== Protein changes in human OV231 ovarian cancer cells after 24 h of wheldone [1-225 of 450] ==

OV231 high-grade serous ovarian cancer cells were exposed to 1 µM wheldone or DMSO vehicle for 24 hours. Wheldone is a fungal metabolite reported to inhibit KIF11 (Eg5), the kinesin motor required for bipolar spindle formation, so treated cells tend to arrest in mitosis. Whole-cell proteomes were compared by label-free mass spectrometry.

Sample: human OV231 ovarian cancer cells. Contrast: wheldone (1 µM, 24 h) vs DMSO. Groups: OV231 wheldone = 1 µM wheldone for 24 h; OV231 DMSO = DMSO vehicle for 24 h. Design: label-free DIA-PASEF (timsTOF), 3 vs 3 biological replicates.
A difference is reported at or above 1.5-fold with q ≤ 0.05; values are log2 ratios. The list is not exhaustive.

Of 7094 proteins compared, 114 were higher and 336 lower in “OV231 wheldone” than in “OV231 DMSO”.

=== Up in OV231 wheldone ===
gene	protein	log2 fold change
AURKA	Aurora kinase A	+1.9
PUS10	tRNA pseudouridine synthase Pus10	+1.6
BIRC5	Baculoviral IAP repeat-containing protein 5	+1.6
SMC2	Structural maintenance of chromosomes protein 2	+1.6
NCAPD2	Condensin complex subunit 1	+1.6
JMJD4	2-oxoglutarate and iron-dependent oxygenase JMJD4	+1.5
VGLL4	Transcription cofactor vestigial-like protein 4	+1.5
NCAPH	Condensin complex subunit 2	+1.5
SMC4	Structural maintenance of chromosomes protein 4	+1.5
DPH2	2-(3-amino-3-carboxypropyl)histidine synthase subunit 2	+1.4
PAXX	Protein PAXX	+1.4
CDCA8	Borealin	+1.4
PIMREG	Protein PIMREG	+1.3
MT-ATP6	ATP synthase F(0) complex subunit a	+1.3
GPBP1	Vasculin	+1.3
IGFBP6	Insulin-like growth factor-binding protein 6	+1.3
NCAPG	Condensin complex subunit 3	+1.3
KIFC1	Kinesin-like protein KIFC1	+1.3
UBE2S	Ubiquitin-conjugating enzyme E2 S	+1.2
NCAPD3	Condensin-2 complex subunit D3	+1.1
GTSE1	G2 and S phase-expressed protein 1	+1.1
NCAPG2	Condensin-2 complex subunit G2	+1.1
POSTN	Periostin	+1.1
TK1	Thymidine kinase, cytosolic	+1.0
KMT5A	N-lysine methyltransferase KMT5A	+1.0
COL3A1	Collagen alpha-1(III) chain	+1.0
FBXL12	F-box/LRR-repeat protein 12	+1.0
TOP2A	DNA topoisomerase 2-alpha	+1.0
INCENP	Inner centromere protein	+0.9
BUB1	Mitotic checkpoint serine/threonine-protein kinase BUB1	+0.9
KIF4A	Chromosome-associated kinesin KIF4A	+0.9
NCAPH2	Condensin-2 complex subunit H2	+0.9
TPX2	Targeting protein for Xklp2	+0.9
TIMP1	Metalloproteinase inhibitor 1	+0.9
LRRC42	Leucine-rich repeat-containing protein 42	+0.9
THBS1	Thrombospondin-1	+0.9
RABAC1	Prenylated Rab acceptor protein 1	+0.9
ATP8B1	Phospholipid-transporting ATPase IC	+0.9
FAM118B	Protein FAM118B	+0.9
PLK1	Serine/threonine-protein kinase PLK1	+0.9
PRTFDC1	Phosphoribosyltransferase domain-containing protein 1	+0.9
ITM2B	Integral membrane protein 2B	+0.9
AAMP	Angio-associated migratory cell protein	+0.9
BRAT1	Integrator complex assembly factor BRAT1	+0.8
DFFB	DNA fragmentation factor subunit beta	+0.8
XRCC4	DNA repair protein XRCC4	+0.8
CKAP2	Cytoskeleton-associated protein 2	+0.8
MICALL1	MICAL-like protein 1	+0.8
ARMC6	Armadillo repeat-containing protein 6	+0.8
DOHH	Deoxyhypusine hydroxylase	+0.8
SPDL1	Protein Spindly	+0.8
OSBPL6	Oxysterol-binding protein-related protein 6	+0.8
PYROXD1	Pyridine nucleotide-disulfide oxidoreductase domain-containing protein 1	+0.8
AURKB	Aurora kinase B	+0.8
KIF20A	Kinesin-like protein KIF20A	+0.8
NUF2	Kinetochore protein Nuf2	+0.8
NAB2	NGFI-A-binding protein 2	+0.8
H1-3	Histone H1.3	+0.8
C8orf33	UPF0488 protein C8orf33	+0.8
CYB561D2	Transmembrane reductase CYB561D2	+0.8
LIG4	DNA ligase 4	+0.8
CDC34	Ubiquitin-conjugating enzyme E2 R1	+0.7
KIF11	Kinesin-like protein KIF11	+0.7
BLVRB	Flavin reductase (NADPH)	+0.7
PTEN	Phosphatidylinositol 3,4,5-trisphosphate 3-phosphatase and dual-specificity protein phosphatase PTEN	+0.7
ITPRIPL2	Inositol 1,4,5-trisphosphate receptor-interacting protein-like 2	+0.7
IKBKB	Inhibitor of nuclear factor kappa-B kinase subunit beta	+0.7
BDP1	Transcription factor TFIIIB component B'' homolog	+0.7
NHEJ1	Non-homologous end-joining factor 1	+0.7
MECR	Enoyl-[acyl-carrier-protein] reductase, mitochondrial	+0.7
COL18A1	Collagen alpha-1(XVIII) chain	+0.7
S100A2	Protein S100-A2	+0.7
IMPACT	Protein IMPACT	+0.7
REEP4	Receptor expression-enhancing protein 4	+0.7
CHD1L	Chromodomain-helicase-DNA-binding protein 1-like	+0.7
AAGAB	Alpha- and gamma-adaptin-binding protein p34	+0.7
ZFYVE27	Protrudin	+0.7
ARRB1	Beta-arrestin-1	+0.7
TNFSF9	Tumor necrosis factor ligand superfamily member 9	+0.7
MAT2A	S-adenosylmethionine synthase isoform type-2	+0.7
BID	BH3-interacting domain death agonist	+0.7
IRF2BP1	Interferon regulatory factor 2-binding protein 1	+0.7
HMMR	Hyaluronan mediated motility receptor	+0.7
ADO	2-aminoethanethiol dioxygenase	+0.7
SYNGR2	Synaptogyrin-2	+0.7
TGFBR2	TGF-beta receptor type-2	+0.7
CDCA3	Cell division cycle-associated protein 3	+0.7
SPC24	Kinetochore protein Spc24	+0.7
GTF3C6	General transcription factor 3C polypeptide 6	+0.7
NUSAP1	Nucleolar and spindle-associated protein 1	+0.7
SELENOH	Selenoprotein H	+0.6
MAFF	Transcription factor MafF	+0.6
PMVK	Phosphomevalonate kinase	+0.6
SASS6	Spindle assembly abnormal protein 6 homolog	+0.6
PIGH	Phosphatidylinositol N-acetylglucosaminyltransferase subunit H	+0.6
SDC4	Syndecan-4	+0.6
DUS1L	tRNA-dihydrouridine(16/17) synthase [NAD(P)(+)]-like	+0.6
EPHA2	Ephrin type-A receptor 2	+0.6
DNAH2	Dynein axonemal heavy chain 2	+0.6
TCP11L1	T-complex protein 11-like protein 1	+0.6
ARMC9	LisH domain-containing protein ARMC9	+0.6
RNF149	E3 ubiquitin-protein ligase RNF149	+0.6
NDC80	Kinetochore protein NDC80 homolog	+0.6
DDHD1	Phospholipase DDHD1	+0.6
CDC123	Translation initiation factor eIF2 assembly protein	+0.6
PRC1	Protein regulator of cytokinesis 1	+0.6
SUMO2	Small ubiquitin-related modifier 2	+0.6
CLEC11A	C-type lectin domain family 11 member A	+0.6
SGO1	Shugoshin 1	+0.6
NUDCD2	NudC domain-containing protein 2	+0.6
RIN1	Ras and Rab interactor 1	+0.6
ANLN	Anillin	+0.6

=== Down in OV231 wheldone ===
symbol	protein name	log2 fold change
KRT19	Keratin, type I cytoskeletal 19	-2.6
MED26	Mediator of RNA polymerase II transcription subunit 26	-1.5
KHDRBS3	KH domain-containing, RNA-binding, signal transduction-associated protein 3	-1.5
ASS1	Argininosuccinate synthase	-1.4
ZNF771	Zinc finger protein 771	-1.4
DDX52	Probable ATP-dependent RNA helicase DDX52	-1.2
FIG4	Polyphosphoinositide phosphatase	-1.2
TMEM163	Transmembrane protein 163	-1.2
FADS2	Acyl-CoA 6-desaturase	-1.2
RGPD5	RANBP2-like and GRIP domain-containing protein 5/6	-1.2
PLEC	Plectin	-1.1
NOC3L	Nucleolar complex protein 3 homolog	-1.1
NOL12	Nucleolar protein 12	-1.0
KLF12	Krueppel-like factor 12	-1.0
CHTOP	Chromatin target of PRMT1 protein	-1.0
CSTF3	Cleavage stimulation factor subunit 3	-1.0
PALM2AKAP2	PALM2-AKAP2 fusion protein	-1.0
RPRD2	Regulation of nuclear pre-mRNA domain-containing protein 2	-1.0
FCF1	rRNA-processing protein FCF1 homolog	-1.0
MCM3AP	Germinal-center associated nuclear protein	-1.0
CHCHD2	Coiled-coil-helix-coiled-coil-helix domain-containing protein 2	-1.0
RRBP1	Ribosome-binding protein 1	-1.0
CCP110	Centriolar coiled-coil protein of 110 kDa	-1.0
CCNT2	Cyclin-T2	-1.0
CCNK	Cyclin-K	-1.0
BMS1	Ribosome biogenesis protein BMS1 homolog	-0.9
ZFYVE21	Zinc finger FYVE domain-containing protein 21	-0.9
RBM28	RNA-binding protein 28	-0.9
SYNM	Synemin	-0.9
SRFBP1	Serum response factor-binding protein 1	-0.9
MANF	Mesencephalic astrocyte-derived neurotrophic factor	-0.9
TP53BP1	TP53-binding protein 1	-0.9
SENP1	Sentrin-specific protease 1	-0.9
ZNF385A	Zinc finger protein 385A	-0.9
RCL1	RNA 3'-terminal phosphate cyclase-like protein	-0.9
NOP53	Ribosome biogenesis protein NOP53	-0.9
EXO1	Exonuclease 1	-0.9
NCOA6	Nuclear receptor coactivator 6	-0.9
SAP130	Histone deacetylase complex subunit SAP130	-0.9
ATF7	Cyclic AMP-dependent transcription factor ATF-7	-0.9
HDLBP	Vigilin	-0.9
CTNNA2	Catenin alpha-2	-0.9
PDCD11	Protein RRP5 homolog	-0.9
PDLIM3	PDZ and LIM domain protein 3	-0.9
ADD1	Alpha-adducin	-0.9
GLE1	mRNA export factor GLE1	-0.9
ZBTB17	Zinc finger and BTB domain-containing protein 17	-0.9
TJP3	Tight junction protein ZO-3	-0.9
DHX37	Probable ATP-dependent RNA helicase DHX37	-0.9
WDR33	pre-mRNA 3' end processing protein WDR33	-0.9
RBM5	RNA-binding protein 5	-0.9
CMAS	N-acylneuraminate cytidylyltransferase	-0.9
CCAR1	Cell division cycle and apoptosis regulator protein 1	-0.9
NSA2	Ribosome biogenesis protein NSA2 homolog	-0.9
P3H2	Prolyl 3-hydroxylase 2	-0.9
RANBP2	E3 SUMO-protein ligase RanBP2	-0.9
CCDC137	Coiled-coil domain-containing protein 137	-0.9
CRIPT	Cysteine-rich PDZ-binding protein	-0.9
DOCK9	Dedicator of cytokinesis protein 9	-0.9
DNMT3B	DNA (cytosine-5)-methyltransferase 3B	-0.9
KANK2	KN motif and ankyrin repeat domain-containing protein 2	-0.8
TRIM5	Tripartite motif-containing protein 5	-0.8
RACGAP1	Rac GTPase-activating protein 1	-0.8
ZFR	Zinc finger RNA-binding protein	-0.8
PARN	Poly(A)-specific ribonuclease PARN	-0.8
CPSF1	Cleavage and polyadenylation specificity factor subunit 1	-0.8
SPIN1	Spindlin-1	-0.8
HNRNPUL2	Heterogeneous nuclear ribonucleoprotein U-like protein 2	-0.8
DDX10	Probable ATP-dependent RNA helicase DDX10	-0.8
PHF23	PHD finger protein 23	-0.8
CPSF4	Cleavage and polyadenylation specificity factor subunit 4	-0.8
SNX8	Sorting nexin-8	-0.8
BNIP3L	BCL2/adenovirus E1B 19 kDa protein-interacting protein 3-like	-0.8
RPS19BP1	Active regulator of SIRT1	-0.8
ZCCHC9	Zinc finger CCHC domain-containing protein 9	-0.8
UTP25	U3 small nucleolar RNA-associated protein 25 homolog	-0.8
NSD1	Histone-lysine N-methyltransferase, H3 lysine-36 specific	-0.8
GOLGA4	Golgin subfamily A member 4	-0.8
DDX39A	ATP-dependent RNA helicase DDX39A	-0.8
VIM	Vimentin	-0.8
MED13	Mediator of RNA polymerase II transcription subunit 13	-0.8
PBRM1	Protein polybromo-1	-0.8
NUP35	Nucleoporin NUP35	-0.8
SENP2	Sentrin-specific protease 2	-0.8
CNTN1	Contactin-1	-0.8
THOC2	THO complex subunit 2	-0.8
CPSF2	Cleavage and polyadenylation specificity factor subunit 2	-0.8
VRK3	Serine/threonine-protein kinase VRK3	-0.8
CWC25	Pre-mRNA-splicing factor CWC25 homolog	-0.8
DDX27	Probable ATP-dependent RNA helicase DDX27	-0.8
TGFBRAP1	Transforming growth factor-beta receptor-associated protein 1	-0.8
SUGP2	SURP and G-patch domain-containing protein 2	-0.8
FMNL2	Formin-like protein 2	-0.8
RPP25L	Ribonuclease P protein subunit p25-like protein	-0.8
RBM3	RNA-binding protein 3	-0.8
TXNL4A	Thioredoxin-like protein 4A	-0.8
TOX4	TOX high mobility group box family member 4	-0.8
CIR1	Corepressor interacting with RBPJ 1	-0.8
CLSPN	Claspin	-0.8
RBM26	RNA-binding protein 26	-0.8
UBL5	Ubiquitin-like protein 5	-0.7
API5	Apoptosis inhibitor 5	-0.7
THOC6	THO complex subunit 6	-0.7
SYMPK	Symplekin	-0.7
CDK13	Cyclin-dependent kinase 13	-0.7
SNRPD2	Small nuclear ribonucleoprotein Sm D2	-0.7
PSPC1	Paraspeckle component 1	-0.7
ADD3	Gamma-adducin	-0.7
THOC5	THO complex subunit 5	-0.7
DEDD	Death effector domain-containing protein	-0.7
RPL7L1	Ribosomal protein uL30-like	-0.7
SARNP	SAP domain-containing ribonucleoprotein	-0.7
NUP42	Nucleoporin NUP42	-0.7

Many of the increased proteins are condensin subunits (SMC2, SMC4, NCAPD2, NCAPH, NCAPG, NCAPD3, NCAPG2) and mitotic regulators such as aurora kinase A, survivin and KIFC1. This points to chromosome condensation and an enrichment of mitotic cells. Keratin 19 falls most strongly, and several nucleolar ribosome-biogenesis factors decrease.